# Sus scrofa OGA – O-GlcNAcase

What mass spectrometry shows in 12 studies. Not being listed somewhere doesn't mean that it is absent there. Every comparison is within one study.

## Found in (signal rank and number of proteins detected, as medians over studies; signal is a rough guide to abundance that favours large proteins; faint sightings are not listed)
- caudate nucleus; #860 of 5100 (1 study)
- cerebral cortex; #900 of 4600 (1 study)
- endometrium; #1100 of 5100 (1 study)
- pancreatic ductal organoids; #1800 of 8300 (1 study)
- pituitary gland; #1600 of 6400 (1 study)
- IPEC-J2 cells (Sus scrofa with Salmonella enterica); #1000 of 2100 (1 study)
- longissimus dorsi muscle; #1700 of 5100 (1 study)
- IPEC-J2 cells; #1200 of 2000 (1 study)
- liver; #2300 of 5600 (1 study)
- anterior pituitary cells; #3100 of 6400 (1 study)
- pancreas; #3100 of 6500 (2 studies, 2400 to 3900)
- lung; #3200 of 6100 (1 study)
- lung; #3100 of 4600 (1 study)

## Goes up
- longissimus dorsi muscle of small-body Lijiang pigs; 6 months vs 0 months old, small-body Lijiang pigs: 1.7-fold (n=3)